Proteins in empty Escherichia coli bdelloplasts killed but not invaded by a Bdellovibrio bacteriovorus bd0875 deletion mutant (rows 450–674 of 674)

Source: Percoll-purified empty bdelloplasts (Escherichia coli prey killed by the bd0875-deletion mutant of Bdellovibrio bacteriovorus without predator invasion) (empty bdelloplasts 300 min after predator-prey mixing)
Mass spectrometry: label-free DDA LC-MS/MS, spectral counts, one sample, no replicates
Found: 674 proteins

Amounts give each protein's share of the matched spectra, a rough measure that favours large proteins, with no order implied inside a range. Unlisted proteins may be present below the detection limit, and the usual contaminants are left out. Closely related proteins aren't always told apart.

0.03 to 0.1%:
gene	protein	organism
A0A1S9J5V4	3-oxoacyl-[acyl-carrier-protein] synthase 1	Shigella boydii
aadA	Aminoglycoside (3'') (9) adenylyltransferase	Shigella flexneri
acpP	Acyl carrier protein	Shigella flexneri
add	Adenosine deaminase	Shigella flexneri
AJR17_005555	cyclic-guanylate-specific phosphodiesterase	Shigella boydii
AJR17_007375	TonB-dependent siderophore receptor	Shigella boydii
AJR17_008060	Polymerase/proteinase	Shigella boydii
AJR17_008915	Glutathione/L-cysteine transport system ATP-binding/permease protein CydC	Shigella boydii
AJR17_010435	Transketolase	Shigella boydii
AJR17_011120	Threonine synthase	Shigella boydii
AJR17_016585	L-serine dehydratase	Shigella boydii
AJR17_018710	Molybdopterin molybdenumtransferase	Shigella boydii
AJR17_023205	Putative glucose-6-phosphate 1-epimerase	Shigella boydii
AJR17_023450	DeoR family transcriptional regulator	Shigella boydii
AJR17_026430	Fructuronate reductase	Shigella boydii
ampE	Protein AmpE	Shigella flexneri
aphA	Class B acid phosphatase	Shigella flexneri
apt	Adenine phosphoribosyltransferase	Shigella flexneri
arcA	Aerobic respiration control protein ArcA	Shigella flexneri
argP	HTH-type transcriptional regulator ArgP	Shigella flexneri
astA	Arginine N-succinyltransferase	Shigella flexneri
atpB	ATP synthase subunit a	Shigella flexneri
atpF	ATP synthase subunit b	Shigella flexneri
bamC	Outer membrane protein assembly factor BamC	Shigella flexneri
bamD	Outer membrane protein assembly factor BamD	Escherichia coli
bipA	Large ribosomal subunit assembly factor BipA	Shigella flexneri
btuE	Thioredoxin/glutathione peroxidase BtuE	Shigella flexneri
CEG97_17605	xylonate dehydratase	Shigella flexneri
CEH00_02980	Transcriptional regulator	Shigella boydii
CEH00_11435	CoA-binding protein	Shigella boydii
CEH00_11975	Methionine synthase	Shigella boydii
CEH00_16550	Glutamate/aspartate ABC transporter substrate-binding protein	Shigella boydii
CEH00_20915	Glutathione reductase	Shigella boydii
CEH00_23375	Stationary phase inducible protein CsiE	Shigella boydii
CEH00_24210	Periplasmic beta-glucosidase	Shigella boydii
CEH00_24450	PTS fructose transporter subunit EIIBC	Shigella boydii
cfa	Cyclopropane-fatty-acyl-phospholipid synthase	Shigella boydii
coaD	Phosphopantetheine adenylyltransferase	Shigella flexneri
copA	Copper-exporting P-type ATPase	Escherichia coli
corA	Magnesium transport protein CorA	Shigella flexneri
creA	Protein CreA	Shigella flexneri
crr	PTS system glucose-specific EIIA component	Shigella flexneri
curA	NADPH-dependent curcumin/dihydrocurcumin reductase	Shigella boydii
cysB	HTH-type transcriptional regulator CysB	Escherichia coli
dacB	Serine-type D-Ala-D-Ala carboxypeptidase	Shigella boydii
dacC	serine-type D-Ala-D-Ala carboxypeptidase	Shigella boydii
darP	Dual-action ribosomal maturation protein DarP	Escherichia coli
dauA	C4-dicarboxylic acid transporter DauA	Escherichia coli
dcp	Dipeptidyl carboxypeptidase	Shigella boydii
dcuA	C4-dicarboxylate transporter DcuA	Shigella flexneri
deaD	ATP-dependent RNA helicase DeaD	Shigella flexneri
deoA	Thymidine phosphorylase	Shigella flexneri
dfp	Coenzyme A biosynthesis bifunctional protein CoaBC	Shigella boydii
djlA	Co-chaperone protein DjlA	Shigella flexneri
DLV22_00425	NADH-quinone oxidoreductase subunit L	Shigella boydii
DLV22_02885	Aldehyde dehydrogenase PuuC	Shigella boydii
DLV22_03105	Anthranilate synthase component 1	Shigella boydii
DLV22_08515	Cysteine/glutathione ABC transporter permease/ATP-binding protein CydD	Shigella boydii
DLV22_10265	Catalase	Shigella boydii
DLV22_13795	Catecholate siderophore receptor CirA	Shigella boydii
DLV22_13850	Nucleoside permease	Shigella boydii
DLV22_17400	Carbon starvation protein A	Shigella boydii
DLV22_22060	HAMP domain-containing protein	Shigella boydii
dnaB	Replicative DNA helicase DnaB	Shigella flexneri
dnaN	Beta sliding clamp	Escherichia coli
dppC	Dipeptide transport system permease protein DppC	Escherichia coli
dsbA	Thiol:disulfide interchange protein DsbA	Shigella flexneri
engB	Probable GTP-binding protein EngB	Shigella flexneri
Ent638_1423	Formate acetyltransferase	Enterobacter sp.
ettA	Energy-dependent translational throttle protein EttA	Shigella flexneri
fabA	3-hydroxydecanoyl-[acyl-carrier-protein] dehydratase	Shigella flexneri
ffh	Signal recognition particle protein	Escherichia coli
fldA	Flavodoxin 1	Escherichia coli
folD	Bifunctional protein FolD	Shigella flexneri
folE	GTP cyclohydrolase 1	Shigella flexneri
folX	Dihydroneopterin triphosphate 2'-epimerase	Shigella flexneri
frdB	Fumarate reductase iron-sulfur subunit	Shigella flexneri
frr	Ribosome-recycling factor	Shigella flexneri
ftnA	Bacterial non-heme ferritin	Shigella flexneri
ftsA	Cell division protein FtsA	Shigella flexneri
fucO	Lactaldehyde reductase	Escherichia coli
galE_1	UDP-glucose 4-epimerase	Shigella boydii
garD	Galactarate dehydratase (L-threo-forming)	Enterobacter sp.
gcvT	Aminomethyltransferase	Shigella flexneri
gldA	Glycerol dehydrogenase	Shigella boydii
glgP	Glycogen phosphorylase	Shigella flexneri
gloB	Hydroxyacylglutathione hydrolase	Escherichia coli
gltB	Glutamate synthase	Shigella boydii
gpmI	2,3-bisphosphoglycerate-independent phosphoglycerate mutase	Escherichia coli
gppA	Guanosine-5'-triphosphate,3'-diphosphate pyrophosphatase	Escherichia coli
groES	Co-chaperonin GroES	Shigella flexneri
gshA	Glutamate--cysteine ligase	Escherichia coli
gstB	Glutathione S-transferase GstB	Shigella flexneri
guaB	Inosine-5'-monophosphate dehydrogenase	Shigella flexneri
hisG	ATP phosphoribosyltransferase	Shigella flexneri
htpX	Protease HtpX	Shigella flexneri
hxpB	Hexitol phosphatase B	Escherichia coli
hybC	Hydrogenase-2 large chain	Shigella flexneri
ibpA	Small heat shock protein IbpA	Shigella flexneri
ilvD	Dihydroxy-acid dehydratase	Shigella flexneri
kdsD	Arabinose 5-phosphate isomerase KdsD	Shigella flexneri
kup	Low affinity potassium transport system protein Kup	Shigella flexneri
lacZ	Beta-galactosidase	Escherichia coli
ldcC	lysine decarboxylase	Shigella boydii
lipA	Lipoyl synthase	Shigella flexneri
lnt	Apolipoprotein N-acyltransferase	Shigella flexneri
lolB	Outer-membrane lipoprotein LolB	Shigella flexneri
lpxA	Acyl-[acyl-carrier-protein]--UDP-N-acetylglucosamine O-acyltransferase	Shigella flexneri
lpxL	Lipid A biosynthesis lauroyltransferase	Escherichia coli
lrp	Leucine-responsive regulatory protein	Shigella flexneri
lysS	Lysine--tRNA ligase	Shigella flexneri
malF	Maltose/maltodextrin transport system permease protein MalF	Shigella flexneri
menD	2-succinyl-5-enolpyruvyl-6-hydroxy-3-cyclohexene-1-carboxylate synthase	Shigella flexneri
mic	Transcriptional regulator Mic	Shigella boydii
mlaA	Intermembrane phospholipid transport system lipoprotein MlaA	Shigella flexneri
mpl	UDP-N-acetylmuramate--L-alanyl-gamma-D-glutamyl-meso-2,6-diaminoheptandioate ligase	Shigella boydii
msbB	Lipid A biosynthesis acyltransferase	Shigella boydii
mscL	Large-conductance mechanosensitive channel	Escherichia coli
mscS	Small-conductance mechanosensitive channel	Shigella flexneri
mtfA	Mlc titration factor A	Escherichia coli
mukE	Chromosome partition protein MukE	Shigella flexneri
mukF	Chromosome partition protein MukF	Shigella flexneri
murG	UDP-N-acetylglucosamine--N-acetylmuramyl-(pentapeptide) pyrophosphoryl-undecaprenol N-acetylglucosamine transferase	Shigella flexneri
nadE	NH(3)-dependent NAD(+) synthetase	Shigella flexneri
nusG	Transcription termination/antitermination protein NusG	Shigella flexneri
obg	GTPase Obg	Escherichia coli
ompR	DNA-binding dual transcriptional regulator OmpR	Shigella flexneri
oxyR	Hydrogen peroxide-inducible genes activator	Escherichia coli
paaX	Phenylacetic acid degradation operon negative regulatory protein PaaX	Shigella boydii
panB	3-methyl-2-oxobutanoate hydroxymethyltransferase	Enterobacter sp.
panC	Pantothenate synthetase	Shigella flexneri
pcnB	Poly(A) polymerase I	Escherichia coli
pepE	Peptidase E	Shigella flexneri
phoU	Phosphate-specific transport system accessory protein PhoU	Shigella flexneri
plsX	Phosphate acyltransferase	Shigella flexneri
prfB	Peptide chain release factor 2	Shigella flexneri
prmB	Ribosomal protein uL3 glutamine methyltransferase	Shigella boydii
proC	Pyrroline-5-carboxylate reductase	Shigella flexneri
prpD	2-methylcitrate dehydratase	Escherichia coli
pstB	Phosphate import ATP-binding protein PstB	Shigella flexneri
pta	Phosphate acetyltransferase	Shigella flexneri
purR	HTH-type transcriptional repressor PurR	Shigella flexneri
purU	Formyltetrahydrofolate deformylase	Shigella flexneri
pyrB	Aspartate carbamoyltransferase catalytic subunit	Shigella flexneri
rapA	RNA polymerase-associated protein RapA	Shigella flexneri
rbsD	D-ribose pyranase	Shigella flexneri
rcsD	Phosphotransferase RcsD	Shigella boydii
rcsF	Outer membrane lipoprotein RcsF	Shigella boydii
recA	Protein RecA	Shigella flexneri
rihC	Non-specific ribonucleoside hydrolase RihC	Shigella flexneri
rimJ	[Ribosomal protein uS5]-alanine N-acetyltransferase	Shigella flexneri
rlmI	Ribosomal RNA large subunit methyltransferase I	Shigella flexneri
rmlA	Glucose-1-phosphate thymidylyltransferase	Shigella boydii
rnc	Ribonuclease 3	Shigella flexneri
roxA	50S ribosomal protein L16 arginine hydroxylase	Shigella boydii
rph	Ribonuclease PH	Shigella flexneri
rpiA	Ribose-5-phosphate isomerase A	Shigella flexneri
rpmD	Large ribosomal subunit protein uL30	Shigella flexneri
rpoS	RNA polymerase sigma factor RpoS	Shigella flexneri
rpsQ	Small ribosomal subunit protein uS17	Shigella flexneri
rpsU	Small ribosomal subunit protein bS21	Shigella flexneri
rraA	Regulator of ribonuclease activity A	Shigella flexneri
rsmB	Ribosomal RNA small subunit methyltransferase B	Escherichia coli
rsmC	Ribosomal RNA small subunit methyltransferase C	Shigella flexneri
sapD	Peptide transport system ATP-binding protein SapD	Shigella flexneri
sdaC	Serine transporter SdaC	Shigella flexneri
secB	Protein-export protein SecB	Shigella flexneri
secF	Protein translocase subunit SecF	Escherichia coli
secY	Protein translocase subunit SecY	Shigella flexneri
SF2328	CinA-like protein	Shigella flexneri
SF2991	Outer membrane fluffing protein	Shigella flexneri
skp	Chaperone protein Skp	Shigella flexneri
slp_2	Outer membrane protein Slp	Shigella boydii
smpB	SsrA-binding protein	Shigella flexneri
sppA	Protease 4	Shigella boydii
ssb	Single-stranded DNA-binding protein	Shigella flexneri
sspB	Stringent starvation protein B	Shigella flexneri
surA	Chaperone SurA	Shigella flexneri
tamA	Translocation and assembly module subunit TamA	Escherichia coli
tldD	Metalloprotease TldD homolog	Shigella flexneri
tolQ	Tol-Pal system protein TolQ	Shigella flexneri
treA	Periplasmic trehalase	Shigella flexneri
trpS	Tryptophan--tRNA ligase	Shigella flexneri
trxB	Thioredoxin reductase	Escherichia coli
ubiB	Probable protein kinase UbiB	Shigella flexneri
ubiK	Ubiquinone biosynthesis accessory factor UbiK	Shigella boydii
ucpA	Oxidoreductase UcpA	Escherichia coli
upp	Uracil phosphoribosyltransferase	Shigella flexneri
uxuA	Mannonate dehydratase	Shigella flexneri
waaA	3-deoxy-D-manno-octulosonic acid transferase	Escherichia coli
wzzE	ECA polysaccharide chain length modulation protein	Shigella flexneri
yaaA	UPF0246 protein YaaA	Shigella flexneri
yaeH	UPF0325 protein YaeH	Shigella flexneri
ybaL	Putative cation:proton antiport protein	Shigella boydii
ybbN	Co-chaperone YbbN	Shigella boydii
ybhC	Pectinesterase	Shigella boydii
ybhG	UPF0194 membrane protein YbhG	Shigella flexneri
ybiT	Probable ATP-binding protein YbiT	Escherichia coli
ybjL	Putative transport protein YbjL	Shigella flexneri
ycaO	Protein ycaO	Shigella boydii
ycdW	Glyoxylate/hydroxypyruvate reductase A	Shigella boydii
yceB	Uncharacterized lipoprotein YceB	Shigella flexneri
yceH	UPF0502 protein YceH	Shigella flexneri
ycfP	UPF0227 protein YcfP	Shigella flexneri
ychN	Protein YchN	Shigella flexneri
ydcL	Uncharacterized lipoprotein YdcL	Escherichia coli
ydfG	NADP-dependent 3-hydroxy acid dehydrogenase YdfG	Shigella flexneri
ydhR	Putative monooxygenase YdhR	Shigella flexneri
ydjA	Putative NAD(P)H nitroreductase YdjA	Escherichia coli
yecA	Uncharacterized protein YecA	Shigella flexneri
yfcE	Phosphodiesterase YfcE	Escherichia coli
ygeY	Uncharacterized protein YgeY	Escherichia coli
yggS	Pyridoxal phosphate homeostasis protein	Escherichia coli
yghA	Uncharacterized oxidoreductase YghA	Escherichia coli
yhaE	2-hydroxy-3-oxopropionate reductase	Shigella boydii
yhaJ	HTH-type transcriptional regulator YhaJ	Escherichia coli
yihD	Protein YihD	Escherichia coli
yjgB	alcohol dehydrogenase (NADP(+))	Shigella boydii
yjgF	2-iminobutanoate/2-iminopropanoate deaminase	Shigella flexneri
ylaC	Inner membrane protein YlaC	Shigella flexneri
ytfJ	YtfJ family protein	Shigella flexneri
ytfQ	Galactofuranose ABC transporter substrate-binding protein YtfQ	Shigella boydii
zapB	Cell division protein ZapB	Shigella flexneri
zntA	Zinc/cadmium/lead-transporting P-type ATPase	Shigella flexneri
zntB	Zinc transport protein ZntB	Shigella flexneri